**Tb927.10.9410 (Selenophosphate synthetase 2) in Trypanosoma brucei [Tb927.10.9410:mRNA-p1]**

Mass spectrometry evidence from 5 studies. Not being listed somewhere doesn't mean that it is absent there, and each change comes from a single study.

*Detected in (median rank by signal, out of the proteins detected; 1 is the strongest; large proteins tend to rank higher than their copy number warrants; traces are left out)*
  cultured cells — #1800 of 3700 (3 studies, 1600 to 2400)
  bloodstream form — #2500 of 3900 (1 study)

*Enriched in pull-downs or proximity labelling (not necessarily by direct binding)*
  Y14-TurboID pull-down vs parental control, in streptavidin pull-downs from soluble fraction of Trypanosoma brucei procyclic cells: quantified only in Y14 (n=2)